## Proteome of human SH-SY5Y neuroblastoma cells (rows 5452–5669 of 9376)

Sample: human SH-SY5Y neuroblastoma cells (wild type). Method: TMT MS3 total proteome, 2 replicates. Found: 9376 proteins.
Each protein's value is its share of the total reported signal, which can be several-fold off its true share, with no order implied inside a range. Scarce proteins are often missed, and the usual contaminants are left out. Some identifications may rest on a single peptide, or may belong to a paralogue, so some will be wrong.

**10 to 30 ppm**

| gene | name |
| --- | --- |
| ABCA12 | Glucosylceramide transporter ABCA12 |
| ALPK1 | Alpha-protein kinase 1 |
| ANAPC4 | Anaphase-promoting complex subunit 4 |
| ARFRP1 | ADP-ribosylation factor-related protein 1 |
| AURKB | Aurora kinase B |
| B3GAT3 | Galactosylgalactosylxylosylprotein 3-beta-glucuronosyltransferase 3 |
| BAHCC1 | BAH and coiled-coil domain-containing protein 1 |
| BEND3 | BEN domain-containing protein 3 |
| BET1L | BET1-like protein |
| BLOC1S3 | Biogenesis of lysosome-related organelles complex 1 subunit 3 |
| C1orf198 | Uncharacterized protein C1orf198 |
| C2orf42 | Uncharacterized protein C2orf42 |
| CADPS | Calcium-dependent secretion activator 1 |
| CASP2 | Caspase-2 |
| CCDC71 | Coiled-coil domain-containing protein 71 |
| CD63 | CD63 antigen |
| CDC123 | Translation initiation factor eIF2 assembly protein |
| CDC34 | Ubiquitin-conjugating enzyme E2 R1 |
| CDC37L1 | Hsp90 co-chaperone Cdc37-like 1 |
| CDC7 | Cell division cycle 7-related protein kinase |
| CDCA8 | Borealin |
| CEMIP2 | Cell surface hyaluronidase CEMIP2 |
| CEP295 | Centrosomal protein of 295 kDa |
| CHPF | Chondroitin sulfate synthase 2 |
| CHST14 | Carbohydrate sulfotransferase 14 |
| CNIH4 | Protein cornichon homolog 4 |
| CNNM2 | Metal transporter CNNM2 |
| COL23A1 | Collagen alpha-1(XXIII) chain |
| COMMD10 | COMM domain-containing protein 10 |
| COMMD7 | COMM domain-containing protein 7 |
| COQ6 | Ubiquinone biosynthesis monooxygenase COQ6, mitochondrial |
| CPNE8 | Copine-8 |
| CSNK1G3 | Casein kinase I isoform gamma-3 |
| CUEDC2 | CUE domain-containing protein 2 |
| CUL7 | Cullin-7 |
| CUL9 | Cullin-9 |
| CXXC5 | CXXC-type zinc finger protein 5 |
| DAAM1 | Disheveled-associated activator of morphogenesis 1 |
| DCAF11 | DDB1- and CUL4-associated factor 11 |
| DEDD | Death effector domain-containing protein |
| DGKA | Diacylglycerol kinase alpha |
| DHRS13 | Dehydrogenase/reductase SDR family member 13 |
| DLG3 | Disks large homolog 3 |
| DNAH6 | Dynein axonemal heavy chain 6 |
| DNAH9 | Dynein axonemal heavy chain 9 |
| DNAJC25 | DnaJ homolog subfamily C member 25 |
| DPF1 | Zinc finger protein neuro-d4 |
| DPM3 | Dolichol-phosphate mannosyltransferase subunit 3 |
| DPY19L1 | Protein C-mannosyl-transferase DPY19L1 |
| DPY19L4 | Probable C-mannosyltransferase DPY19L4 |
| DPYD | Dihydropyrimidine dehydrogenase [NADP(+)] |
| DROSHA | Ribonuclease 3 |
| DSCC1 | Sister chromatid cohesion protein DCC1 |
| DTL | Denticleless protein homolog |
| EFNB3 | Ephrin-B3 |
| EMC10 | ER membrane protein complex subunit 10 |
| ENGASE | Cytosolic endo-beta-N-acetylglucosaminidase |
| ERCC1 | DNA excision repair protein ERCC-1 |
| ERCC4 | DNA repair endonuclease XPF |
| ERMP1 | Endoplasmic reticulum metallopeptidase 1 |
| FAM200C | Protein FAM200C |
| FBXO11 | F-box only protein 11 |
| FBXW9 | F-box/WD repeat-containing protein 9 |
| FER | Tyrosine-protein kinase Fer |
| FMNL1 | Formin-like protein 1 |
| FOXP1 | Forkhead box protein P1 |
| FRMD4A | FERM domain-containing protein 4A |
| GALC | Galactocerebrosidase |
| GALNT16 | Polypeptide N-acetylgalactosaminyltransferase 16 |
| GATD1 | Glutamine amidotransferase-like class 1 domain-containing protein 1 |
| GCAT | 2-amino-3-ketobutyrate coenzyme A ligase, mitochondrial |
| GET1 | Guided entry of tail-anchored proteins factor 1 |
| GGA3 | ADP-ribosylation factor-binding protein GGA3 |
| GGCX | Vitamin K-dependent gamma-carboxylase |
| GNGT1 | Guanine nucleotide-binding protein G(T) subunit gamma-T1 |
| GPATCH11 | G patch domain-containing protein 11 |
| GPATCH2 | G patch domain-containing protein 2 |
| GUF1 | Translation factor GUF1, mitochondrial |
| HECTD3 | E3 ubiquitin-protein ligase HECTD3 |
| IER3IP1 | Immediate early response 3-interacting protein 1 |
| IFT22 | Intraflagellar transport protein 22 homolog |
| ISOC2 | Isochorismatase domain-containing protein 2 |
| JADE1 | Protein Jade-1 |
| JADE3 | Protein Jade-3 |
| JUNB | Transcription factor JunB |
| KAT6A | Histone acetyltransferase KAT6A |
| KCTD3 | BTB/POZ domain-containing protein KCTD3 |
| KDM6A | Lysine-specific demethylase 6A |
| KIF13A | Kinesin-like protein KIF13A |
| KLHL13 | Kelch-like protein 13 |
| KMT2D | Histone-lysine N-methyltransferase 2D |
| LAMTOR5 | Ragulator complex protein LAMTOR5 |
| LARP6 | La-related protein 6 |
| LIAT1 | Protein LIAT1 |
| LIMK1 | LIM domain kinase 1 |
| LIPA | Lysosomal acid lipase/cholesteryl ester hydrolase |
| LYRM1 | LYR motif-containing protein 1 |
| MAP4K3 | Mitogen-activated protein kinase kinase kinase kinase 3 |
| MBOAT7 | Membrane-bound acylglycerophosphatidylinositol O-acyltransferase MBOAT7 |
| MBTD1 | MBT domain-containing protein 1 |
| MCM10 | Protein MCM10 homolog |
| MCU | Calcium uniporter protein, mitochondrial |
| MED12L | Mediator of RNA polymerase II transcription subunit 12-like protein |
| MED30 | Mediator of RNA polymerase II transcription subunit 30 |
| MEF2D | Myocyte-specific enhancer factor 2D |
| MEGF8 | Multiple epidermal growth factor-like domains protein 8 |
| MIB2 | E3 ubiquitin-protein ligase MIB2 |
| MMAA | Methylmalonic aciduria type A protein, mitochondrial |
| MNAT1 | CDK-activating kinase assembly factor MAT1 |
| MRGBP | MRG/MORF4L-binding protein |
| MRPS14 | Small ribosomal subunit protein uS14m |
| MTARC2 | Mitochondrial amidoxime reducing component 2 |
| NDUFB9 | NADH dehydrogenase [ubiquinone] 1 beta subcomplex subunit 9 |
| NEK3 | Serine/threonine-protein kinase Nek3 |
| NIN | Ninein |
| NMNAT1 | Nicotinamide/nicotinic acid mononucleotide adenylyltransferase 1 |
| NOL12 | Nucleolar protein 12 |
| NPAT | Protein NPAT |
| NPTX2 | Neuronal pentraxin-2 |
| NSMCE2 | E3 SUMO-protein ligase NSE2 |
| NTAQ1 | Protein N-terminal glutamine amidohydrolase |
| NUP35 | Nucleoporin NUP35 |
| PAN2 | PAN2-PAN3 deadenylation complex catalytic subunit PAN2 |
| PDE4D | 3',5'-cyclic-AMP phosphodiesterase 4D |
| PDF | Peptide deformylase, mitochondrial |
| PEX3 | Peroxisomal biogenesis factor 3 |
| PIGN | GPI ethanolamine phosphate transferase 1 |
| PIGO | GPI ethanolamine phosphate transferase 3, catalytic subunit |
| PIGQ | Phosphatidylinositol N-acetylglucosaminyltransferase subunit Q |
| PLEKHA8 | Pleckstrin homology domain-containing family A member 8 |
| PLXNA2 | Plexin-A2 |
| POLR2F | DNA-directed RNA polymerases I, II, and III subunit RPABC2 |
| PPP1R26 | Protein phosphatase 1 regulatory subunit 26 |
| PPP2CA | Serine/threonine-protein phosphatase 2A catalytic subunit alpha isoform |
| PRMT6 | Protein arginine N-methyltransferase 6 |
| PSTPIP2 | Proline-serine-threonine phosphatase-interacting protein 2 |
| PTCD2 | Pentatricopeptide repeat-containing protein 2, mitochondrial |
| Q6ZSR9 | Uncharacterized protein FLJ45252 |
| QSOX1 | Sulfhydryl oxidase 1 |
| RAB33B | Ras-related protein Rab-33B |
| RAB5IF | GEL complex subunit OPTI |
| RAD51AP1 | RAD51-associated protein 1 |
| RANBP10 | Ran-binding protein 10 |
| RASAL2 | Ras GTPase-activating protein nGAP |
| RASSF2 | Ras association domain-containing protein 2 |
| RBM20 | RNA-binding protein 20 |
| RETSAT | All-trans-retinol 13,14-reductase |
| RHOJ | Rho-related GTP-binding protein RhoJ |
| RNF113A | E3 ubiquitin-protein ligase RNF113A |
| ROGDI | Protein rogdi homolog |
| RPAP2 | Putative RNA polymerase II subunit B1 CTD phosphatase RPAP2 |
| RPL36AL | Ribosomal protein eL42-like |
| RPP38 | Ribonuclease P protein subunit p38 |
| SAMD4B | Protein Smaug homolog 2 |
| SCO2 | Protein SCO2 homolog, mitochondrial |
| SELENON | Selenoprotein N |
| SEPSECS | O-phosphoseryl-tRNA(Sec) selenium transferase |
| SGF29 | SAGA-associated factor 29 |
| SLC18A1 | Chromaffin granule amine transporter |
| SLC25A40 | Mitochondrial glutathione transporter SLC25A40 |
| SLC27A1 | Long-chain fatty acid transport protein 1 |
| SMUG1 | Single-strand selective monofunctional uracil DNA glycosylase |
| SMYD5 | Protein-lysine N-trimethyltransferase SMYD5 |
| SNX11 | Sorting nexin-11 |
| SNX33 | Sorting nexin-33 |
| SPATA20 | Spermatogenesis-associated protein 20 |
| SPCS1 | Signal peptidase complex subunit 1 |
| SPICE1 | Spindle and centriole-associated protein 1 |
| SPNS1 | Protein spinster homolog 1 |
| STAT2 | Signal transducer and activator of transcription 2 |
| STK11IP | Serine/threonine-protein kinase 11-interacting protein |
| STMN3 | Stathmin-3 |
| STX4 | Syntaxin-4 |
| STX7 | Syntaxin-7 |
| SUPT4H1 | Transcription elongation factor SPT4 |
| SV2C | Synaptic vesicle glycoprotein 2C |
| SYTL2 | Synaptotagmin-like protein 2 |
| TAF5L | TAF5-like RNA polymerase II p300/CBP-associated factor-associated factor 65 kDa subunit 5L |
| TAMM41 | Phosphatidate cytidylyltransferase, mitochondrial |
| TBC1D17 | TBC1 domain family member 17 |
| TCP11L1 | T-complex protein 11-like protein 1 |
| TECPR1 | Tectonin beta-propeller repeat-containing protein 1 |
| TENT4B | Terminal nucleotidyltransferase 4B |
| TIMM10B | Mitochondrial import inner membrane translocase subunit Tim10 B |
| TIMM29 | Mitochondrial import inner membrane translocase subunit Tim29 |
| TMEM160 | Transmembrane protein 160 |
| TMEM19 | Transmembrane protein 19 |
| TMSB15B | Thymosin beta-15B |
| TNIP1 | TNFAIP3-interacting protein 1 |
| TNRC6C | Trinucleotide repeat-containing gene 6C protein |
| TRIM26 | Tripartite motif-containing protein 26 |
| TSNARE1 | t-SNARE domain-containing protein 1 |
| TSPYL2 | Testis-specific Y-encoded-like protein 2 |
| TTC13 | Tetratricopeptide repeat protein 13 |
| TTC14 | Tetratricopeptide repeat protein 14 |
| TUBGCP5 | Gamma-tubulin complex component 5 |
| TULP3 | Tubby-related protein 3 |
| TUT7 | Terminal uridylyltransferase 7 |
| TXLNB | Beta-taxilin |
| UBE3B | Ubiquitin-protein ligase E3B |
| UBL7 | Ubiquitin-like protein 7 |
| UBN2 | Ubinuclein-2 |
| UEVLD | Ubiquitin-conjugating enzyme E2 variant 3 |
| UQCRH | Cytochrome b-c1 complex subunit 6, mitochondrial |
| URGCP | Up-regulator of cell proliferation |
| WASHC2C | WASH complex subunit 2C |
| WWP2 | NEDD4-like E3 ubiquitin-protein ligase WWP2 |
| YBEY | Endoribonuclease YbeY |
| YPEL5 | Protein yippee-like 5 |
| ZFAND1 | AN1-type zinc finger protein 1 |
| ZKSCAN8 | Zinc finger protein with KRAB and SCAN domains 8 |
| ZNF277 | Zinc finger protein 277 |
| ZNF519 | Zinc finger protein 519 |
| ZNF627 | Zinc finger protein 627 |
| ZNF808 | Zinc finger protein 808 |
| ZNF845 | Zinc finger protein 845 |
| ZSCAN18 | Zinc finger and SCAN domain-containing protein 18 |
| ZWINT | Outer kinetochore KNL1 complex subunit ZWINT |